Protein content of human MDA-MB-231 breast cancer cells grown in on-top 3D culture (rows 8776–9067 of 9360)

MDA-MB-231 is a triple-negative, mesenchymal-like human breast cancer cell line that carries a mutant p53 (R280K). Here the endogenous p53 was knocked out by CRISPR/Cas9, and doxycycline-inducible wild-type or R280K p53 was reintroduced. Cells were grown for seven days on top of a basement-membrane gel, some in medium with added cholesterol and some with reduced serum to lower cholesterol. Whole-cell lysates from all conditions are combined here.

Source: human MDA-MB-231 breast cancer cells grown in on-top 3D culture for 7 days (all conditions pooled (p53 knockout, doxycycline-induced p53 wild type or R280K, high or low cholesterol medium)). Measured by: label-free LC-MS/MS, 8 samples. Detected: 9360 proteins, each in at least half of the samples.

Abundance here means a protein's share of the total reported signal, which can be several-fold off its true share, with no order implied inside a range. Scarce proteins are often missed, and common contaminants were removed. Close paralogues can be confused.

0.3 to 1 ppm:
ABAT
ABLIM2
ADAM19
ALDH3A1
ASIC1
AVIL
BAIAP3
C9JQL5, Putative dispanin subfamily A member 2d
CA8
CAPRIN2
CAPS
CDIN1
CEACAM1
CEP83
CFAP418
CITED2
CSNK1G2
DCAF12
DOCK10
DTD2
E2F8
EEF2KMT
EFNA2
EIF5A2
ENTPD3
ESPN
ETV3
FAM13A
FAM221A
FANCE
FBXL16
FILIP1L
FOXN3
FUT10
G0S2
GAB2
GATA4
GBP7
GCNT3
GFOD2
GLI4
GPD1
HAPLN3
HAS2
HASPIN
HOMEZ
HSP90AB3P
IL15RA
IL17RC
IL1R1
IL1R2
IRF6
KAZN
KIAA0753
KLF5
LNX2
LRP11
LRRC45
MATN2
MCM10
MCM8
MEF2C
MEIS2
MERTK
METRNL
METTL21A
MISP3
MMACHC
MME
MRNIP
MSI1
NET1
NFE2L2
NLGN2
NTN1
OAF
ONECUT3
ORMDL1
OSER1
PAQR7
PCDHB10
PCGF3
PHLDA3
PLEKHG1
POLH
PPP2R2B
PTP4A3
PYROXD1
RAD51B
RAD51D
RASSF2
RBAK
RFX2
RPL26L1
SEPTIN4
SIRPA
SLC16A7
SLC2A6
SLC43A2
SLCO2A1
SNRNP25
STRADB
SYNGR3
TCTN2
TIAM2
TIGD5
TMC5
TNRC6C
TPGS1
TRAK2
TSTD2
VDR
WIPF3
WWOX
ZBTB48
ZBTB5
ZDHHC1
ZDHHC2
ZDHHC21
ZFP69B
ZKSCAN3
ZMYM5
ZNF160
ZNF175
ZNF236
ZNF397
ZNF527
ZNF565
ZNF566
ZNF573
ZNF587
ZNF606
ZNF662

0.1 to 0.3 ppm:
AADAT
ABCG2
ADCK1
ADGRE2
ADGRG1
AHI1
ATG4D
ATP6V0D2
ATXN7L1
BRSK2
BTG3
C11orf52
CD33
CELF2
CEP78
CHST6
COL14A1
CYP4F22
DCLK2
DDX11
DEPDC1B
DIRAS1
DISP2
E2F5
EEIG1
ELAC1
ENOX1
EPB41L4B
EPOP
EXO1
FANCM
FEM1A
FGFR3
FGGY
GEN1
GNAZ
GTSF1
HBP1
IGF2BP1
IL7R
IPMK
ITPKB
KBTBD6
KCTD2
KCTD6
KLK6
LIMS2
LMO4
LPL
MAGEA3
MARK1
MAST1
MCTP2
MDFIC
MDM4
MFSD14B
MFSD9
MIEF2
MPHOSPH9
MT1X
MTHFD2L
MXI1
NAB1
NECTIN1
NEO1
NMRK1
NR1D1
NR2F1
ORM1
PALB2
PARVB
PCGF1
PCOLCE
PDGFRL
PGAP1
PHC1
PHF11
PJA1
PLAGL2
PNMA8A
PPM1D
PRIMPOL
RAB19
RAB3B
RAC3
RADX
RANBP17
RAP1GAP
RAP1GAP2
RHBDD2
RIN3
RRAGD
SAP30L
SDCCAG8
SDK1
SEC61A2
SEMA3F
SEPTIN5
SH2B2
SIPA1L2
SIX5
SLC25A14
SLC36A1
SLPI
SNAI2
SOX13
SPANXD
STARD5
STIL
STMN3
SULT1C2
TBC1D14
TEPSIN
TLE2
TMEM40
TTC39A
TTC9
TUBB2B
UBASH3A
WASF3
ZBTB24
ZBTB45
ZBTB7C
ZFP2
ZFP62
ZFP64
ZKSCAN2
ZNF121
ZNF157
ZNF211
ZNF239
ZNF256
ZNF268
ZNF280B
ZNF282
ZNF286A
ZNF32
ZNF320
ZNF331
ZNF420
ZNF445
ZNF544
ZNF551
ZNF552
ZNF562
ZNF568
ZNF57
ZNF623
ZNF649
ZNF696
ZNF71
ZNF773
ZNF782
ZNF84
ZNF91
ZNG1B
ZSCAN12
ZSCAN31
ZSWIM6